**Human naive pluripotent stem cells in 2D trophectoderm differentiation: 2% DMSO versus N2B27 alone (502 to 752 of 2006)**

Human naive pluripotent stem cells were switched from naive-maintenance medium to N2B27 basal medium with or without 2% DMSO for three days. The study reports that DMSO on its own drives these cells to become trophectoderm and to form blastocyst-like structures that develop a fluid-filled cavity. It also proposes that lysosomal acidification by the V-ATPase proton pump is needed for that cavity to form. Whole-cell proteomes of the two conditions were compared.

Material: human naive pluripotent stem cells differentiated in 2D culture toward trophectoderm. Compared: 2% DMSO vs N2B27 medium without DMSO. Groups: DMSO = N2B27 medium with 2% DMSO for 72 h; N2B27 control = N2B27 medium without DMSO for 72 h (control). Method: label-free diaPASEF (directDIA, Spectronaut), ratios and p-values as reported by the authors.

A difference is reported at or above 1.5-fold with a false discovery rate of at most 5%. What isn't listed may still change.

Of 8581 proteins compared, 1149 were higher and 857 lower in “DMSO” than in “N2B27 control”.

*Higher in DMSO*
Deoxyribonuclease-2-alpha (DNASE2) [O00115]: 2.2x; Prolyl endopeptidase-like (PREPL) [Q4J6C6]: 2.2x; Acyl-CoA 6-desaturase (FADS2) [O95864]: 2.2x; SH3 domain-binding protein 5-like (SH3BP5L) [Q7L8J4]: 2.2x; Very long-chain specific acyl-CoA dehydrogenase, mitochondrial (ACADVL) [P49748]: 2.2x; Nephronectin (NPNT) [Q6UXI9]: 2.2x; Desmoglein-2 (DSG2) [Q14126]: 2.2x; Solute carrier organic anion transporter family member 4C1 (SLCO4C1) [Q6ZQN7]: 2.2x.
Caspase-7 (CASP7) [P55210]: 2.2x; DCC-interacting protein 13-beta (APPL2) [Q8NEU8]: 2.2x; V-type proton ATPase 116 kDa subunit a 3 (TCIRG1) [Q13488]: 2.2x; Cotranscriptional regulator ARB2A (ARB2A) [Q8WUF8]: 2.2x; Protein O-glucosyltransferase 3 (POGLUT3) [Q7Z4H8]: 2.2x; Bridging integrator 2 (BIN2) [Q9UBW5]: 2.2x; Zinc finger protein with KRAB and SCAN domains 4 (ZKSCAN4) [Q969J2]: 2.2x; N-acetylglucosamine-6-sulfatase (GNS) [P15586]: 2.2x.
CBP80/20-dependent translation initiation factor (CTIF) [O43310]: 2.2x; Sortilin (SORT1) [Q99523]: 2.2x; Laminin subunit alpha-5 (LAMA5) [O15230]: 2.2x; Reticulophagy regulator 3 (RETREG3) [Q86VR2]: 2.2x; Interleukin-1 receptor-associated kinase 4 (IRAK4) [Q9NWZ3]: 2.2x; Calmodulin-1 (CALM1/CALM2/CALM3) [P0DP23]: 2.2x; E3 ubiquitin-protein ligase UHRF2 (UHRF2) [Q96PU4]: 2.2x; Synaptojanin-2-binding protein (SYNJ2BP) [P57105]: 2.2x.
Aldehyde dehydrogenase, mitochondrial (ALDH2) [P05091]: 2.2x; Alpha/beta hydrolase domain-containing protein 17A (ABHD17A) [Q96GS6]: 2.1x; Phosphofurin acidic cluster sorting protein 1 (PACS1) [Q6VY07]: 2.1x; Ubiquitin-protein ligase E3B (UBE3B) [Q7Z3V4]: 2.1x; Calmodulin-lysine N-methyltransferase (CAMKMT) [Q7Z624]: 2.1x; SID1 transmembrane family member 2 (SIDT2) [Q8NBJ9]: 2.1x; Leucine-rich repeat-containing protein 1 (LRRC1) [Q9BTT6]: 2.1x; RING finger protein 145 (RNF145) [Q96MT1]: 2.1x.
Methylmalonate-semialdehyde/malonate-semialdehyde dehydrogenase [acylating], mitochondrial (ALDH6A1) [Q02252]: 2.1x; Phospholipid-transporting ATPase IH (ATP11A) [P98196]: 2.1x; N(G),N(G)-dimethylarginine dimethylaminohydrolase 1 (DDAH1) [O94760]: 2.1x; E3 ubiquitin-protein ligase DTX3L (DTX3L) [Q8TDB6]: 2.1x; 1-phosphatidylinositol 4,5-bisphosphate phosphodiesterase epsilon-1 (PLCE1) [Q9P212]: 2.1x; COMM domain-containing protein 1 (COMMD1) [Q8N668]: 2.1x; UDP-glucuronosyltransferase 3A2 (UGT3A2) [Q3SY77]: 2.1x; Tumor necrosis factor receptor type 1-associated DEATH domain protein (TRADD) [Q15628]: 2.1x.
Angiomotin (AMOT) [Q4VCS5]: 2.1x; Ankyrin repeat domain-containing protein 13A (ANKRD13A) [Q8IZ07]: 2.1x; S-arrestin (SAG) [P10523]: 2.1x; Transforming acidic coiled-coil-containing protein 1 (TACC1) [O75410]: 2.1x; Vesicle-trafficking protein SEC22a (SEC22A) [Q96IW7]: 2.1x; Cyclic GMP-AMP phosphodiesterase SMPDL3A (SMPDL3A) [Q92484]: 2.1x; TSC22 domain family protein 4 (TSC22D4) [Q9Y3Q8]: 2.1x; Solute carrier family 12 member 6 (SLC12A6) [Q9UHW9]: 2.1x.
Protein zer-1 homolog (ZER1) [Q7Z7L7]: 2.1x; Glypican-1 (GPC1) [P35052]: 2.1x; Latexin (LXN) [Q9BS40]: 2.1x; Tapasin (TAPBP) [O15533]: 2.1x; Lysophospholipid acyltransferase LPCAT4 (LPCAT4) [Q643R3]: 2.1x; cAMP-dependent protein kinase catalytic subunit beta (PRKACB) [P22694]: 2.1x; Endoplasmic reticulum junction formation protein lunapark (LNPK) [Q9C0E8]: 2.1x; Transient receptor potential cation channel subfamily M member 4 (TRPM4) [Q8TD43]: 2.1x.
Phospholipase D1 (PLD1) [Q13393]: 2.1x; Progranulin (GRN) [P28799]: 2.1x; Transducin beta-like protein 2 (TBL2) [Q9Y4P3]: 2.1x; NHS-like protein 3 (NHSL3) [Q9P206]: 2.1x; Polyhomeotic-like protein 2 (PHC2) [Q8IXK0]: 2.1x; Frizzled-6 (FZD6) [O60353]: 2.1x; NAD kinase 2, mitochondrial (NADK2) [Q4G0N4]: 2.1x; Tuftelin (TUFT1) [Q9NNX1]: 2.1x.
Proton-coupled amino acid transporter 1 (SLC36A1) [Q7Z2H8]: 2.1x; Patatin-like phospholipase domain-containing protein 4 (PNPLA4) [P41247]: 2.1x; Short/branched chain specific acyl-CoA dehydrogenase, mitochondrial (ACADSB) [P45954]: 2.1x; Nicotinamide/nicotinic acid mononucleotide adenylyltransferase 1 (NMNAT1) [Q9HAN9]: 2.1x; HMG box transcription factor BBX (BBX) [Q8WY36]: 2.1x; Tight junction protein 1 (TJP1) [Q07157]: 2.1x; Tripartite motif-containing protein 59 (TRIM59) [Q8IWR1]: 2.1x; NPC intracellular cholesterol transporter 2 (NPC2) [P61916]: 2.1x.
ADP-ribosylation factor-like protein 15 (ARL15) [Q9NXU5]: 2.1x; Partitioning defective 3 homolog B (PARD3B) [Q8TEW8]: 2.1x; Lysosomal alpha-mannosidase (MAN2B1) [O00754]: 2.1x; Mannosyl-oligosaccharide 1,2-alpha-mannosidase IB (MAN1A2) [O60476]: 2.1x; TBC1 domain family member 5 (TBC1D5) [Q92609]: 2.1x; Protein DOP1B (DOP1B) [Q9Y3R5]: 2.1x; PALM2-AKAP2 fusion protein (PALM2AKAP2) [Q9Y2D5]: 2.1x; Nuclear receptor coactivator 1 (NCOA1) [Q15788]: 2.1x.
Forkhead box protein P4 (FOXP4) [Q8IVH2]: 2.1x; Small integral membrane protein 1 (SMIM1) [B2RUZ4]: 2.1x; Programmed cell death protein 4 (PDCD4) [Q53EL6]: 2.1x; ATP-dependent 6-phosphofructokinase, muscle type (PFKM) [P08237]: 2.1x; Ferrochelatase, mitochondrial (FECH) [P22830]: 2.1x; Phosphatidylinositol 5-phosphate 4-kinase type-2 gamma (PIP4K2C) [Q8TBX8]: 2.1x; Ras-related protein Rab-6B (RAB6B) [Q9NRW1]: 2x; Methylmalonyl-CoA mutase, mitochondrial (MMUT) [P22033]: 2x.
Leukocyte surface antigen CD53 (CD53) [P19397]: 2x; Transmembrane protein 132A (TMEM132A) [Q24JP5]: 2x; Plasma membrane calcium-transporting ATPase 4 (ATP2B4) [P23634]: 2x; Sorting nexin-19 (SNX19) [Q92543]: 2x; Putative pre-mRNA-splicing factor ATP-dependent RNA helicase DHX32 (DHX32) [Q7L7V1]: 2x; Solute carrier family 49 member 4 (SLC49A4) [Q96SL1]: 2x; Solute carrier family 67 member A1 (SLC67A1) [Q96BI1]: 2x; Constitutive coactivator of peroxisome proliferator-activated receptor gamma (FAM120B) [Q96EK7]: 2x.
Protein KIBRA (WWC1) [Q8IX03]: 2x; WD repeat-containing protein 37 (WDR37) [Q9Y2I8]: 2x; Stromal interaction molecule 1 (STIM1) [Q13586]: 2x; Legumain (LGMN) [Q99538]: 2x; SH3 domain-containing YSC84-like protein 1 (SH3YL1) [Q96HL8]: 2x; Quinone oxidoreductase PIG3 (TP53I3) [Q53FA7]: 2x; Transcription factor 7-like 2 (TCF7L2) [Q9NQB0]: 2x; Single-strand selective monofunctional uracil DNA glycosylase (SMUG1) [Q53HV7]: 2x.
BTB/POZ domain-containing protein KCTD21 (KCTD21) [Q4G0X4]: 2x; Neuroendocrine convertase 1 (PCSK1) [P29120]: 2x; Leucyl-cystinyl aminopeptidase (LNPEP) [Q9UIQ6]: 2x; X antigen family member 2 (XAGE2) [Q96GT9]: 2x; ADP-ribosylation factor 1 (ARF1) [P84077]: 2x; DnaJ homolog subfamily C member 5 (DNAJC5) [Q9H3Z4]: 2x; Bifunctional epoxide hydrolase 2 (EPHX2) [P34913]: 2x; Alpha-(1,6)-fucosyltransferase (FUT8) [Q9BYC5]: 2x.
Peroxisomal acyl-coenzyme A oxidase 3 (ACOX3) [O15254]: 2x; Voltage-gated potassium channel subunit beta-2 (KCNAB2) [Q13303]: 2x; Zinc transporter ZIP11 (SLC39A11) [Q8N1S5]: 2x; PHD finger protein 21A (PHF21A) [Q96BD5]: 2x; Flotillin-2 (FLOT2) [Q14254]: 2x; UPF0461 protein C5orf24 (C5orf24) [Q7Z6I8]: 2x; NAD-dependent protein deacetylase sirtuin-2 (SIRT2) [Q8IXJ6]: 2x; NADP-dependent malic enzyme (ME1) [P48163]: 2x.
Homocysteine-responsive endoplasmic reticulum-resident ubiquitin-like domain member 2 protein (HERPUD2) [Q9BSE4]: 2x; Triacylglycerol hydrolase DDHD2 (DDHD2) [O94830]: 2x; Inorganic pyrophosphatase 2, mitochondrial (PPA2) [Q9H2U2]: 2x; Armadillo repeat-containing X-linked protein 3 (ARMCX3) [Q9UH62]: 2x; Rhophilin-2 (RHPN2) [Q8IUC4]: 2x.

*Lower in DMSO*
Probable D-lactate dehydrogenase, mitochondrial (LDHD) [Q86WU2]: 2.1x; Oligoribonuclease, mitochondrial (REXO2) [Q9Y3B8]: 2.1x; Recombining binding protein suppressor of hairless (RBPJ) [Q06330]: 2.1x; Isoaspartyl peptidase/L-asparaginase (ASRGL1) [Q7L266]: 2.1x; GrpE protein homolog 1, mitochondrial (GRPEL1) [Q9HAV7]: 2.1x; Retinol-binding protein 1 (RBP1) [P09455]: 2.1x; DEP domain-containing protein 7 (DEPDC7) [Q96QD5]: 2.1x; Probable ATP-dependent RNA helicase DDX53 (DDX53) [Q86TM3]: 2.1x; Rap1 GTPase-activating protein 2 (RAP1GAP2) [Q684P5]: 2.1x; Zinc finger SWIM domain-containing protein 3 (ZSWIM3) [Q96MP5]: 2.1x; Beta-galactoside alpha-2,6-sialyltransferase 1 (ST6GAL1) [P15907]: 2x; Protein sprouty homolog 2 (SPRY2) [O43597]: 2x; DNA topoisomerase I, mitochondrial (TOP1MT) [Q969P6]: 2x; Centromere protein F (CENPF) [P49454]: 2x; Growth/differentiation factor 15 (GDF15) [Q99988]: 2x; Holliday junction recognition protein (HJURP) [Q8NCD3]: 2x; Ubiquitin-associated and SH3 domain-containing protein B (UBASH3B) [Q8TF42]: 2x; Zinc transporter ZIP10 (SLC39A10) [Q9ULF5]: 2x; Noelin-2 (OLFM2) [O95897]: 2x; THAP domain-containing protein 11 (THAP11) [Q96EK4]: 2x; Ubiquitin carboxyl-terminal hydrolase 32 (USP32) [Q8NFA0]: 2x; Protein THEMIS2 (THEMIS2) [Q5TEJ8]: 2x; Aurora kinase A (AURKA) [O14965]: 2x; Zinc finger protein 578 (ZNF578) [Q96N58]: 2x; Nuclear factor NF-kappa-B p100 subunit (NFKB2) [Q00653]: 2x; Cysteine and histidine-rich domain-containing protein 1 (CHORDC1) [Q9UHD1]: 2x; Phorbol-12-myristate-13-acetate-induced protein 1 (PMAIP1) [Q13794]: 2x; Zinc finger protein 581 (ZNF581) [Q9P0T4]: 2x.
DNA-directed RNA polymerase, mitochondrial (POLRMT) [O00411]: 2x; Serine/threonine-protein kinase PAK 1 (PAK1) [Q13153]: 2x; Inner centromere protein (INCENP) [Q9NQS7]: 2x; Tripartite motif-containing protein 6 (TRIM6) [Q9C030]: 2x; BRCA1-associated RING domain protein 1 (BARD1) [Q99728]: 2x; Kelch-like ECH-associated protein 1 (KEAP1) [Q14145]: 2x; Methyltransferase-like protein 25B (METTL25B) [Q96FB5]: 2x; Zinc finger CCCH domain-containing protein 11A (ZC3H11A) [O75152]: 2x; Sodium channel modifier 1 (SCNM1) [Q9BWG6]: 2x; Actin filament-associated protein 1 (AFAP1) [Q8N556]: 2x; Cell cycle progression protein 1 (CCPG1) [Q9ULG6]: 2x; Borealin (CDCA8) [Q53HL2]: 2x; Putative heat shock protein HSP 90-beta 2 (HSP90AB2P) [Q58FF8]: 2x; Protein FAM186A (FAM186A) [A6NE01]: 2x; Pleckstrin homology-like domain family A member 1 (PHLDA1) [Q8WV24]: 2x; Metal cation symporter ZIP14 (SLC39A14) [Q15043]: 2x; H/ACA ribonucleoprotein complex non-core subunit NAF1 (NAF1) [Q96HR8]: 2x; Interferon-induced transmembrane protein 3 (IFITM3) [Q01628]: 2x; DNA mismatch repair protein Msh6 (MSH6) [P52701]: 2x; Mitochondrial glycine transporter (SLC25A38) [Q96DW6]: 2x; Baculoviral IAP repeat-containing protein 5 (BIRC5) [O15392]: 2x; Fibroblast growth factor receptor 1 (FGFR1) [P11362]: 2x; Tripartite motif-containing protein 14 (TRIM14) [Q14142]: 2x; Transcription factor MafG (MAFG) [O15525]: 2x; Forkhead box protein H1 (FOXH1) [O75593]: 2x; DnaJ homolog subfamily B member 5 (DNAJB5) [O75953]: 2x; Scavenger receptor class B member 1 (SCARB1) [Q8WTV0]: 2x; Collagen alpha-2(IV) chain (COL4A2) [P08572]: 2x.
Zinc finger protein 593 (ZNF593) [O00488]: 2x; Poliovirus receptor (PVR) [P15151]: 2x; Beta-parvin (PARVB) [Q9HBI1]: 2x; PRELI domain-containing protein 1, mitochondrial (PRELID1) [Q9Y255]: 2x; Centrosomal AT-AC splicing factor (CENATAC) [Q86UT8]: 2x; Sorting nexin-8 (SNX8) [Q9Y5X2]: 2x; Intercellular adhesion molecule 1 (ICAM1) [P05362]: 2x; Translation initiation factor eIF2 assembly protein (CDC123) [O75794]: 1.9x; MORF4 family-associated protein 1 (MRFAP1) [Q9Y605]: 1.9x; Hepatocyte nuclear factor 1-beta (HNF1B) [P35680]: 1.9x; Magnesium transporter MRS2 homolog, mitochondrial (MRS2) [Q9HD23]: 1.9x; Denticleless protein homolog (DTL) [Q9NZJ0]: 1.9x; Flt3-interacting zinc finger protein 1 (FIZ1) [Q96SL8]: 1.9x; Protein ECT2 (ECT2) [Q9H8V3]: 1.9x; Tropomyosin alpha-4 chain (TPM4) [P67936]: 1.9x; Cytochrome c oxidase assembly factor 7 (COA7) [Q96BR5]: 1.9x; DNA repair protein RAD51 homolog 1 (RAD51) [Q06609]: 1.9x; DnaJ homolog subfamily C member 15 (DNAJC15) [Q9Y5T4]: 1.9x; 28S rRNA (cytosine-C(5))-methyltransferase (NSUN5) [Q96P11]: 1.9x; Methylosome subunit pICln (CLNS1A) [P54105]: 1.9x; Band 4.1-like protein 4B (EPB41L4B) [Q9H329]: 1.9x; Endothelial differentiation-related factor 1 (EDF1) [O60869]: 1.9x; Dual specificity protein phosphatase 16 (DUSP16) [Q9BY84]: 1.9x; Nuclear pore complex-interacting protein family member B13 (NPIPB13/NPIPB5/NPIPB4/…) [A6NJU9]: 1.9x; Thyroid receptor-interacting protein 6 (TRIP6) [Q15654]: 1.9x; SEC14 domain and spectrin repeat-containing protein 1 (SESTD1) [Q86VW0]: 1.9x; Telomere-associated protein RIF1 (RIF1) [Q5UIP0]: 1.9x; Phospholipase B-like 1 (PLBD1) [Q6P4A8]: 1.9x.
Glia-derived nexin (SERPINE2) [P07093]: 1.9x; Ski-like protein (SKIL) [P12757]: 1.9x; PDZ domain-containing protein 2 (PDZD2) [O15018]: 1.9x; DNA oxidative demethylase ALKBH2 (ALKBH2) [Q6NS38]: 1.9x; Calbindin (CALB1) [P05937]: 1.9x; Polymerase delta-interacting protein 3 (POLDIP3) [Q9BY77]: 1.9x; Midasin (MDN1) [Q9NU22]: 1.9x; Tripartite motif-containing protein 49D (TRIM49D1) [C9J1S8]: 1.9x; Protein ZNRD2 (ZNRD2) [O60232]: 1.9x; Peroxisome proliferator-activated receptor gamma coactivator-related protein 1 (PPRC1) [Q5VV67]: 1.9x; Zinc finger protein 106 (ZNF106) [Q9H2Y7]: 1.9x; Zinc finger and BTB domain-containing protein 3 (ZBTB3) [Q9H5J0]: 1.9x; S100P-binding protein (S100PBP) [Q96BU1]: 1.9x; Zinc finger protein 630 (ZNF630) [Q2M218]: 1.9x; Homologous-pairing protein 2 homolog (PSMC3IP) [Q9P2W1]: 1.9x; Homeobox protein TGIF1 (TGIF1) [Q15583]: 1.9x; 5'-nucleotidase domain-containing protein 2 (NT5DC2) [Q9H857]: 1.9x; Collagen alpha-1(IV) chain (COL4A1) [P02462]: 1.9x; Sedoheptulokinase (SHPK) [Q9UHJ6]: 1.9x; MAGUK p55 subfamily member 2 (MPP2) [Q14168]: 1.9x; Tissue factor (F3) [P13726]: 1.9x; A-kinase anchor protein 12 (AKAP12) [Q02952]: 1.9x; Splicing factor YJU2 (YJU2) [Q9BW85]: 1.9x; Drebrin (DBN1) [Q16643]: 1.9x; Trimethylguanosine synthase (TGS1) [Q96RS0]: 1.9x; Mitochondrial import inner membrane translocase subunit Tim17-A (TIMM17A) [Q99595]: 1.9x; Septin-5 (SEPTIN5) [Q99719]: 1.9x; Phosphoserine aminotransferase (PSAT1) [Q9Y617]: 1.9x.
Probable RNA-binding protein EIF1AD (EIF1AD) [Q8N9N8]: 1.9x; Zinc finger protein 121 (ZNF121) [P58317]: 1.9x; Kelch-like protein 25 (KLHL25) [Q9H0H3]: 1.9x; N-acetylglucosamine-6-phosphate deacetylase (AMDHD2) [Q9Y303]: 1.9x; La-related protein 1B (LARP1B) [Q659C4]: 1.9x; Four and a half LIM domains protein 2 (FHL2) [Q14192]: 1.9x; Aurora kinase B (AURKB) [Q96GD4]: 1.9x; Serpin H1 (SERPINH1) [P50454]: 1.9x; Zinc finger protein 486 (ZNF486) [Q96H40]: 1.9x; G2/mitotic-specific cyclin-B1 (CCNB1) [P14635]: 1.9x; Gamma-aminobutyric acid receptor subunit beta-3 (GABRB3) [P28472]: 1.9x; Nucleolar GTP-binding protein 2 (GNL2) [Q13823]: 1.8x; Transferrin receptor protein 1 (TFRC) [P02786]: 1.8x; Sodium-dependent phosphate transport protein 2B (SLC34A2) [O95436]: 1.8x.